# MAP1B Microtubule associated protein 1B, Chlorocebus sabaeus

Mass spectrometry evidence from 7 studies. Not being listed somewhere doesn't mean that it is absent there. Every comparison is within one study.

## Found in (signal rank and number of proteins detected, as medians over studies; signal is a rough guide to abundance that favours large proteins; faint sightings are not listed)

COS-7 cells | #280 of 7900 (1 study)
Vero E6 cells | #460 of 5100 (2 studies, 120 to 800)
Vero E6 cells (Chlorocebus sabaeus with Severe acute respiratory syndrome coronavirus 2) | #360 of 2900 (6 studies, 95 to 710)